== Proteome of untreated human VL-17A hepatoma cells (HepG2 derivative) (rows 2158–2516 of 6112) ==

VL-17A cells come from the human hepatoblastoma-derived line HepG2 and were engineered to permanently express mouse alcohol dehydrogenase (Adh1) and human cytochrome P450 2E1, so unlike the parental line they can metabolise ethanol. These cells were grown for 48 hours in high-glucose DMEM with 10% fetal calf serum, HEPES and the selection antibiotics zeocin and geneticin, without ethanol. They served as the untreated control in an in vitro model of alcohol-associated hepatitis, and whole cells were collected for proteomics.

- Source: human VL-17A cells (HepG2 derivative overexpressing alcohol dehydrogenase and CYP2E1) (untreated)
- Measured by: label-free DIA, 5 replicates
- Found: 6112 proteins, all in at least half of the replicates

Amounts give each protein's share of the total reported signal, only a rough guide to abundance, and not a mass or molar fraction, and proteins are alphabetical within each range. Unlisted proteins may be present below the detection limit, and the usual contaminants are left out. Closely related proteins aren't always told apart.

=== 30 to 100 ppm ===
gene	accession	protein name
ABAT	P80404	4-aminobutyrate aminotransferase, mitochondrial
ACSL3	O95573	Fatty acid CoA ligase Acsl3
ACTR1A	P61163	Alpha-centractin
ADH4	P08319	All-trans-retinol dehydrogenase [NAD(+)] ADH4
ADISSP	Q9GZN8	Adipose-secreted signaling protein
AGO2	Q9UKV8	Protein argonaute-2
AGRN	O00468	Agrin
AJUBA	Q96IF1	LIM domain-containing protein ajuba
ANKFY1	Q9P2R3	Rabankyrin-5
ANXA2	P07355	Annexin A2
AP1S1	P61966	AP-1 complex subunit sigma-1A
APOL2	Q9BQE5	Apolipoprotein L2
ARAP1	Q96P48	Arf-GAP with Rho-GAP domain, ANK repeat and PH domain-containing protein 1
ARF4	P18085	ADP-ribosylation factor 4
ARHGAP1	Q07960	Rho GTPase-activating protein 1
ARMC6	Q6NXE6	Armadillo repeat-containing protein 6
ARPC1B	O15143	Actin-related protein 2/3 complex subunit 1B
ARSL	P51690	Arylsulfatase L
ASAH1	Q13510	Acid ceramidase
ATP2B1	P20020	Plasma membrane calcium-transporting ATPase 1
ATP2C1	P98194	Calcium-transporting ATPase type 2C member 1
B3GAT3	O94766	Galactosylgalactosylxylosylprotein 3-beta-glucuronosyltransferase 3
BAZ1B	Q9UIG0	Tyrosine-protein kinase BAZ1B
BCAS2	O75934	Pre-mRNA-splicing factor SPF27
BDH2	Q9BUT1	Dehydrogenase/reductase SDR family member 6
BICD2	Q8TD16	Protein bicaudal D homolog 2
BLOC1S1	P78537	Biogenesis of lysosome-related organelles complex 1 subunit 1
BOD1L1	Q8NFC6	Biorientation of chromosomes in cell division protein 1-like 1
BOLA3	Q53S33	BolA-like protein 3
BRAT1	Q6PJG6	Integrator complex assembly factor BRAT1
BZW1	Q7L1Q6	eIF5-mimic protein 2
C1orf52	Q8N6N3	UPF0690 protein C1orf52
C1QBP	Q07021	Complement component 1 Q subcomponent-binding protein, mitochondrial
C2orf72	A6NCS6	Uncharacterized protein C2orf72
CAAP1	Q9H8G2	Caspase activity and apoptosis inhibitor 1
CAMSAP3	Q9P1Y5	Calmodulin-regulated spectrin-associated protein 3
CAPG	P40121	Macrophage-capping protein
CBFB	Q13951	Core-binding factor subunit beta
CBR4	Q8N4T8	3-oxoacyl-[acyl-carrier-protein] reductase
CDK12	Q9NYV4	Cyclin-dependent kinase 12
CDK5RAP3	Q96JB5	CDK5 regulatory subunit-associated protein 3
CDK6	Q00534	Cyclin-dependent kinase 6
CENPF	P49454	Centromere protein F
CENPV	Q7Z7K6	Centromere protein V
CFAP410	O43822	Cilia- and flagella-associated protein 410
CGGBP1	Q9UFW8	CGG triplet repeat-binding protein 1
CHCHD6	Q9BRQ6	MICOS complex subunit MIC25
CHLSN	Q9BRJ6	Protein cholesin
CHMP4B	Q9H444	Charged multivesicular body protein 4b
CIAO2A	Q9H5X1	Cytosolic iron-sulfur assembly component 2A
CIP2A	Q8TCG1	Protein CIP2A
CKAP5	Q14008	Cytoskeleton-associated protein 5
CLINT1	Q14677	Clathrin interactor 1
CLYBL	Q8N0X4	Citramalyl-CoA lyase, mitochondrial
CMAS	Q8NFW8	N-acylneuraminate cytidylyltransferase
CMC2	Q9NRP2	COX assembly mitochondrial protein 2 homolog
CMTR1	Q8N1G2	Cap-specific mRNA (nucleoside-2'-O-)-methyltransferase 1
CNOT9	Q92600	CCR4-NOT transcription complex subunit 9
COPS3	Q9UNS2	COP9 signalosome complex subunit 3
COX16	Q9P0S2	Cytochrome c oxidase assembly protein COX16 homolog, mitochondrial
COX7A2L	O14548	Cytochrome c oxidase subunit 7A2-like, mitochondrial
COX7C	P15954	Cytochrome c oxidase subunit 7C, mitochondrial
CPSF7	Q8N684	Cleavage and polyadenylation specificity factor subunit 7
CSNK2A2	P19784	Casein kinase II subunit alpha'
CSTF3	Q12996	Cleavage stimulation factor subunit 3
CTSL	P07711	Procathepsin L
CYP2E1	P05181	Cytochrome P450 2E1
DAZAP1	Q96EP5	DAZ-associated protein 1
DBN1	Q16643	Drebrin
DCTN4	Q9UJW0	Dynactin subunit 4
DDRGK1	Q96HY6	DDRGK domain-containing protein 1
DHX37	Q8IY37	Probable ATP-dependent RNA helicase DHX37
DHX38	Q92620	Pre-mRNA-splicing factor ATP-dependent RNA helicase PRP16
DIAPH1	O60610	Protein diaphanous homolog 1
DNAAF5	Q86Y56	Dynein axonemal assembly factor 5
DNAJA2	O60884	DnaJ homolog subfamily A member 2
DNAJB14	Q8TBM8	DnaJ homolog subfamily B member 14
DNAJC16	Q9Y2G8	DnaJ homolog subfamily C member 16
DNAJC17	Q9NVM6	DnaJ homolog subfamily C member 17
DPM1	O60762	Dolichol-phosphate mannosyltransferase subunit 1
DPY30	Q9C005	Protein dpy-30 homolog
EEA1	Q15075	Early endosome antigen 1
EIF1	P41567	Eukaryotic translation initiation factor 1
EIF2B3	Q9NR50	Translation initiation factor eIF2B subunit gamma
EIF2B4	Q9UI10	Translation initiation factor eIF2B subunit delta
EIF4E	P06730	Eukaryotic translation initiation factor 4E
ELMO2	Q96JJ3	Engulfment and cell motility protein 2
ELP1	O95163	Elongator complex protein 1
EMC1	Q8N766	ER membrane protein complex subunit 1
EMG1	Q92979	Ribosomal RNA small subunit methyltransferase NEP1
EPB41	P11171	Protein 4.1
EPHA2	P29317	Ephrin type-A receptor 2
ERH	P84090	Enhancer of rudimentary homolog
EXOSC1	Q9Y3B2	Exosome complex component CSL4
EXOSC4	Q9NPD3	Exosome complex component RRP41
FAM98B	Q52LJ0	Protein FAM98B
FHOD1	Q9Y613	FH1/FH2 domain-containing protein 1
FKBP15	Q5T1M5	FK506-binding protein 15
FKBP9	O95302	Peptidyl-prolyl cis-trans isomerase FKBP9
GAA	P10253	Lysosomal alpha-glucosidase
GAK	O14976	Cyclin-G-associated kinase
GCDH	Q92947	Glutaryl-CoA dehydrogenase, mitochondrial
GEMIN4	P57678	Gem-associated protein 4
GLG1	Q92896	Golgi apparatus protein 1
GMPPA	Q96IJ6	Mannose-1-phosphate guanylyltransferase regulatory subunit alpha
GOLGA2	Q08379	Golgin subfamily A member 2
GOLGB1	Q14789	Golgin subfamily B member 1
GOLM2	Q6P4E1	Protein GOLM2
GPD1	P21695	Glycerol-3-phosphate dehydrogenase [NAD(+)], cytoplasmic
GTF3C5	Q9Y5Q8	General transcription factor 3C polypeptide 5
GTPBP1	O00178	GTP-binding protein 1
HACD3	Q9P035	Very-long-chain (3R)-3-hydroxyacyl-CoA dehydratase 3
HADH	Q16836	Hydroxyacyl-coenzyme A dehydrogenase, mitochondrial
HAGH	Q16775	Hydroxyacylglutathione hydrolase, mitochondrial
HAT1	O14929	Histone acetyltransferase type B catalytic subunit
HCCS	P53701	Holocytochrome c-type synthase
HDAC2	Q92769	Histone deacetylase 2
HDAC6	Q9UBN7	Protein deacetylase HDAC6
HECTD3	Q5T447	E3 ubiquitin-protein ligase HECTD3
HOOK1	Q9UJC3	Protein Hook homolog 1
HYPK	Q9NX55	Huntingtin-interacting protein K
IDH3B	O43837	Isocitrate dehydrogenase [NAD] subunit beta, mitochondrial
IDH3G	P51553	Isocitrate dehydrogenase [NAD] subunit gamma, mitochondrial
IDI1	Q13907	Isopentenyl-diphosphate Delta-isomerase 1
IL6ST	P40189	Interleukin-6 receptor subunit beta
INPPL1	O15357	Phosphatidylinositol 3,4,5-trisphosphate 5-phosphatase 2
INTS12	Q96CB8	Integrator complex subunit 12
IPO7	O95373	Importin-7
ISOC2	Q96AB3	Isochorismatase domain-containing protein 2
ITCH	Q96J02	E3 ubiquitin-protein ligase Itchy homolog
ITSN2	Q9NZM3	Intersectin-2
JMJD6	Q6NYC1	Bifunctional arginine demethylase and lysyl-hydroxylase JMJD6
KGD4	P82909	Alpha-ketoglutarate dehydrogenase component 4
KHK	P50053	Ketohexokinase
KIAA2013	Q8IYS2	Uncharacterized protein KIAA2013
KIF13B	Q9NQT8	Kinesin-like protein KIF13B
KIF1B	O60333	Kinesin-like protein KIF1B
KLC4	Q9NSK0	Kinesin light chain 4
KRI1	Q8N9T8	Protein KRI1 homolog
KRR1	Q13601	KRR1 small subunit processome component homolog
KYAT3	Q6YP21	Kynurenine--oxoglutarate transaminase 3
LAMB2	P55268	Laminin subunit beta-2
LIN7A	O14910	Protein lin-7 homolog A
LNPEP	Q9UIQ6	Leucyl-cystinyl aminopeptidase
LRCH1	Q9Y2L9	Leucine-rich repeat and calponin homology domain-containing protein 1
LRP1	Q07954	Prolow-density lipoprotein receptor-related protein 1
LRRC40	Q9H9A6	Leucine-rich repeat-containing protein 40
LRWD1	Q9UFC0	Leucine-rich repeat and WD repeat-containing protein 1
LSM12	Q3MHD2	Protein LSM12
LSR	Q86X29	Lipolysis-stimulated lipoprotein receptor
LUZP1	Q86V48	Leucine zipper protein 1
LYAR	Q9NX58	Cell growth-regulating nucleolar protein
MAGED4	Q96JG8	Melanoma-associated antigen D4
MAN2B1	O00754	Lysosomal alpha-mannosidase
MARCKS	P29966	Myristoylated alanine-rich C-kinase substrate
MAT2A	P31153	S-adenosylmethionine synthase isoform type-2
MBD3	O95983	Methyl-CpG-binding domain protein 3
MCCC1	Q96RQ3	Methylcrotonoyl-CoA carboxylase subunit alpha, mitochondrial
MED17	Q9NVC6	Mediator of RNA polymerase II transcription subunit 17
MEPCE	Q7L2J0	7SK snRNA methylphosphate capping enzyme
MIPEP	Q99797	Mitochondrial intermediate peptidase
MKRN2	Q9H000	E3 ubiquitin-protein ligase makorin-2
MLXIPL	Q9NP71	Carbohydrate-responsive element-binding protein
MMAB	Q96EY8	Corrinoid adenosyltransferase MMAB
MORF4L2	Q15014	Mortality factor 4-like protein 2
MPI	P34949	Mannose-6-phosphate isomerase
MRM1	Q6IN84	rRNA methyltransferase 1, mitochondrial
MRM3	Q9HC36	rRNA methyltransferase 3, mitochondrial
MRPL35	Q9NZE8	Large ribosomal subunit protein bL35m
MRPL49	Q13405	Large ribosomal subunit protein mL49
MRPS10	P82664	Small ribosomal subunit protein uS10m
MTCH1	Q9NZJ7	Mitochondrial carrier homolog 1
MUL1	Q969V5	Mitochondrial ubiquitin ligase activator of NFKB 1
MYH14	Q7Z406	Myosin-14
MYH7	P12883	Myosin-7
MYLK	Q15746	Myosin light chain kinase, smooth muscle
MYO1B	O43795	Unconventional myosin-Ib
MYO1D	O94832	Unconventional myosin-Id
MYO1E	Q12965	Unconventional myosin-Ie
MYO5B	Q9ULV0	Unconventional myosin-Vb
NAA15	Q9BXJ9	N-alpha-acetyltransferase 15, NatA auxiliary subunit
NAT14	Q8WUY8	Probable N-acetyltransferase 14
NBN	O60934	Nibrin
NCBP2AS2	Q69YL0	Protein NCBP2AS2
NCKAP1	Q9Y2A7	Nck-associated protein 1
NCLN	Q969V3	BOS complex subunit NCLN
NDUFA7	O95182	NADH dehydrogenase [ubiquinone] 1 alpha subcomplex subunit 7
NDUFS4	O43181	NADH dehydrogenase [ubiquinone] iron-sulfur protein 4, mitochondrial
NDUFS8	O00217	NADH dehydrogenase [ubiquinone] iron-sulfur protein 8, mitochondrial
NDUFV3	P56181	NADH dehydrogenase [ubiquinone] flavoprotein 3, mitochondrial
NECAP2	Q9NVZ3	Adaptin ear-binding coat-associated protein 2
NEDD8	Q15843	Ubiquitin-like protein NEDD8
NELFA	Q9H3P2	Negative elongation factor A
NELFE	P18615	Negative elongation factor E
NGDN	Q8NEJ9	Neuroguidin
NID1	P14543	Nidogen-1
NOC2L	Q9Y3T9	Nucleolar complex protein 2 homolog
NOC4L	Q9BVI4	Nucleolar complex protein 4 homolog
NPC1	O15118	NPC intracellular cholesterol transporter 1
NPM2	Q86SE8	Nucleoplasmin-2
NUDT19	A8MXV4	Acyl-coenzyme A diphosphatase NUDT19
NUP214	P35658	Nuclear pore complex protein Nup214
NUP54	Q7Z3B4	Nucleoporin p54
NUP85	Q9BW27	Nuclear pore complex protein Nup85
OAT	P04181	Ornithine aminotransferase, mitochondrial
OGFR	Q9NZT2	Opioid growth factor receptor
OPA3	Q9H6K4	Optic atrophy 3 protein
OXSR1	O95747	Serine/threonine-protein kinase OSR1
P4HA2	O15460	Prolyl 4-hydroxylase subunit alpha-2
PACS1	Q6VY07	Phosphofurin acidic cluster sorting protein 1
PAK1IP1	Q9NWT1	p21-activated protein kinase-interacting protein 1
PAK4	O96013	Serine/threonine-protein kinase PAK 4
PARG	Q86W56	Poly(ADP-ribose) glycohydrolase
PBK	Q96KB5	Lymphokine-activated killer T-cell-originated protein kinase
PCM1	Q15154	Pericentriolar material 1 protein
PDAP1	Q13442	28 kDa heat- and acid-stable phosphoprotein
PDIA5	Q14554	Protein disulfide-isomerase A5
PDSS2	Q86YH6	All trans-polyprenyl-diphosphate synthase PDSS2
PHACTR4	Q8IZ21	Phosphatase and actin regulator 4
PHC3	Q8NDX5	Polyhomeotic-like protein 3
PHF3	Q92576	PHD finger protein 3
PHF8	Q9UPP1	Histone lysine demethylase PHF8
PHLDA1	Q8WV24	Pleckstrin homology-like domain family A member 1
PI4K2A	Q9BTU6	Phosphatidylinositol 4-kinase type 2-alpha
PLEKHA7	Q6IQ23	Pleckstrin homology domain-containing family A member 7
PLOD3	O60568	Multifunctional procollagen lysine hydroxylase and glycosyltransferase LH3
PMF1	Q6P1K2	Polyamine-modulated factor 1
PMVK	Q15126	Phosphomevalonate kinase
PNP	P00491	Purine nucleoside phosphorylase
POGLUT1	Q8NBL1	Protein O-glucosyltransferase 1
POLB	P06746	DNA polymerase beta
POLR2E	P19388	DNA-directed RNA polymerases I, II, and III subunit RPABC1
PON2	Q15165	Serum paraoxonase/arylesterase 2
PPIL4	Q8WUA2	Peptidyl-prolyl cis-trans isomerase-like 4
PPME1	Q9Y570	Protein phosphatase methylesterase 1
PPP1R2	P41236	Protein phosphatase inhibitor 2
PRMT5	O14744	Protein arginine N-methyltransferase 5
PROS1	P07225	Vitamin K-dependent protein S
PRPF8	Q6P2Q9	Pre-mRNA-processing-splicing factor 8
PRPS1	P60891	Ribose-phosphate pyrophosphokinase 1
PRPSAP1	Q14558	Phosphoribosyl pyrophosphate synthase-associated protein 1
PSIP1	O75475	PC4 and SFRS1-interacting protein
PSMD10	O75832	26S proteasome non-ATPase regulatory subunit 10
PSMD3	O43242	26S proteasome non-ATPase regulatory subunit 3
PTGES2	Q9H7Z7	Prostaglandin E synthase 2
PTP4A1	Q93096	Protein tyrosine phosphatase type IVA 1
PTRH1	Q86Y79	Peptidyl-tRNA hydrolase
PTRH2	Q9Y3E5	Peptidyl-tRNA hydrolase 2, mitochondrial
PYGB	P11216	Glycogen phosphorylase, brain form
RAB21	Q9UL25	Ras-related protein Rab-21
RABEPK	Q7Z6M1	Rab9 effector protein with kelch motifs
RAD23A	P54725	UV excision repair protein RAD23 homolog A
RBBP6	Q7Z6E9	E3 ubiquitin-protein ligase RBBP6
RBCK1	Q9BYM8	RanBP-type and C3HC4-type zinc finger-containing protein 1
RBM19	Q9Y4C8	Probable RNA-binding protein 19
RBM42	Q9BTD8	RNA-binding protein 42
RBM8A	Q9Y5S9	RNA-binding protein 8A
REEP6	Q96HR9	Receptor expression-enhancing protein 6
REXO4	Q9GZR2	RNA exonuclease 4
RGS22	Q8NE09	Regulator of G-protein signaling 22
RIDA	P52758	2-iminobutanoate/2-iminopropanoate deaminase
RMDN1	Q96DB5	Regulator of microtubule dynamics protein 1
RNF13	O43567	E3 ubiquitin-protein ligase RNF13
RNF2	Q99496	E3 ubiquitin-protein ligase RING2
RNF220	Q5VTB9	E3 ubiquitin-protein ligase RNF220
RNF31	Q96EP0	E3 ubiquitin-protein ligase RNF31
RO60	P10155	RNA-binding protein RO60
RPL39	P62891	Large ribosomal subunit protein eL39
RPP38	P78345	Ribonuclease P protein subunit p38
RRAGC	Q9HB90	Ras-related GTP-binding protein C
RRP12	Q5JTH9	RRP12-like protein
RRP15	Q9Y3B9	RRP15-like protein
RSRC2	Q7L4I2	Arginine/serine-rich coiled-coil protein 2
RTF1	Q92541	RNA polymerase-associated protein RTF1 homolog
S100A13	Q99584	Protein S100-A13
S100A4	P26447	Protein S100-A4
SART1	O43290	U4/U6.U5 tri-snRNP-associated protein 1
SART3	Q15020	Spliceosome associated factor 3, U4/U6 recycling protein
SCAF8	Q9UPN6	SR-related and CTD-associated factor 8
SCAMP3	O14828	Secretory carrier-associated membrane protein 3
SEC14L2	O76054	SEC14-like protein 2
SEC24A	O95486	Protein transport protein Sec24A
SETD1A	O15047	Histone-lysine N-methyltransferase SETD1A
SGF29	Q96ES7	SAGA-associated factor 29
SHC1	P29353	SHC-transforming protein 1
SHMT1	P34896	Serine hydroxymethyltransferase, cytosolic
SIAE	Q9HAT2	Sialate O-acetylesterase
SLC25A24	Q6NUK1	Mitochondrial adenyl nucleotide antiporter SLC25A24
SLC27A4	Q6P1M0	Long-chain fatty acid transport protein 4
SLC30A1	Q9Y6M5	Proton-coupled zinc antiporter SLC30A1
SLK	Q9H2G2	STE20-like serine/threonine-protein kinase
SMYD3	Q9H7B4	Histone-lysine N-methyltransferase SMYD3
SNRNP40	Q96DI7	U5 small nuclear ribonucleoprotein 40 kDa protein
SNRPA	P09012	U1 small nuclear ribonucleoprotein A
SNRPC	P09234	U1 small nuclear ribonucleoprotein C
SNRPD1	P62314	Small nuclear ribonucleoprotein Sm D1
SORL1	Q92673	Sortilin-related receptor
SPR	P35270	Sepiapterin reductase
SPTLC1	O15269	Serine palmitoyltransferase 1
SPTY2D1	Q68D10	Protein SPT2 homolog
SRC	P12931	Proto-oncogene tyrosine-protein kinase Src
SRFBP1	Q8NEF9	Serum response factor-binding protein 1
SRPK1	Q96SB4	SRSF protein kinase 1
STAMBP	O95630	STAM-binding protein
STAT1	P42224	Signal transducer and activator of transcription 1-alpha/beta
STRAP	Q9Y3F4	Serine-threonine kinase receptor-associated protein
STRIP1	Q5VSL9	Striatin-interacting protein 1
STRN	O43815	Striatin
STX7	O15400	Syntaxin-7
STXBP1	P61764	Syntaxin-binding protein 1
STXBP3	O00186	Syntaxin-binding protein 3
SUPT6H	Q7KZ85	Transcription elongation factor SPT6
SYNJ2BP	P57105	Synaptojanin-2-binding protein
TACC1	O75410	Transforming acidic coiled-coil-containing protein 1
TAF9	Q16594	Transcription initiation factor TFIID subunit 9
TAOK3	Q9H2K8	Serine/threonine-protein kinase TAO3
TARDBP	Q13148	TAR DNA-binding protein 43
TBCC	Q15814	Tubulin-specific chaperone C
TBP/TBPL2	P20226	TATA-box-binding protein
TFG	Q92734	Protein TFG
THAP11	Q96EK4	THAP domain-containing protein 11
THEM6	Q8WUY1	Protein THEM6
THOP1	P52888	Thimet oligopeptidase
THTPA	Q9BU02	Thiamine-triphosphatase
TIMM8B	Q9Y5J9	Mitochondrial import inner membrane translocase subunit Tim8 B
TJP1	Q07157	Tight junction protein 1
TMA16	Q96EY4	Translation machinery-associated protein 16
TMCO1	Q9UM00	Calcium load-activated calcium channel
TMEM177	Q53S58	Transmembrane protein 177
TMSB10	P63313	Thymosin beta-10
TOP2A	P11388	DNA topoisomerase 2-alpha
TRIM47	Q96LD4	E3 ubiquitin-protein ligase TRIM47
TRIP11	Q15643	Thyroid receptor-interacting protein 11
TRIP12	Q14669	E3 ubiquitin-protein ligase TRIP12
TRPV2	Q9Y5S1	Transient receptor potential cation channel subfamily V member 2
TTC38	Q5R3I4	Tetratricopeptide repeat protein 38
TTC4	O95801	Tetratricopeptide repeat protein 4
TTN	Q8WZ42	Titin
TUSC2	O75896	Tumor suppressor candidate 2
UBA5	Q9GZZ9	Ubiquitin-like modifier-activating enzyme 5
UBAP1	Q9NZ09	Ubiquitin-associated protein 1
UBAP2	Q5T6F2	Ubiquitin-associated protein 2
UBE2D3	P61077	Ubiquitin-conjugating enzyme E2 D3
UBE2K	P61086	Ubiquitin-conjugating enzyme E2 K
UBE2T	Q9NPD8	Ubiquitin-conjugating enzyme E2 T
UBE2V1	Q13404	Ubiquitin-conjugating enzyme E2 variant 1
UBQLN4	Q9NRR5	Ubiquilin-4
USP7	Q93009	Ubiquitin carboxyl-terminal hydrolase 7
UTP4	Q969X6	U3 small nucleolar RNA-associated protein 4 homolog
UXS1	Q8NBZ7	UDP-glucuronic acid decarboxylase 1
VMA22	Q96NT0	Vacuolar ATPase assembly protein VMA22
VPS13D	Q5THJ4	Intermembrane lipid transfer protein VPS13D
VPS36	Q86VN1	Vacuolar protein-sorting-associated protein 36
WDR46	O15213	WD repeat-containing protein 46
WNK1	Q9H4A3	Serine/threonine-protein kinase WNK1
ZC3H18	Q86VM9	Zinc finger CCCH domain-containing protein 18
ZC3H4	Q9UPT8	Zinc finger CCCH domain-containing protein 4
ZNF687	Q8N1G0	Zinc finger protein 687
ZNF706	Q9Y5V0	Zinc finger protein 706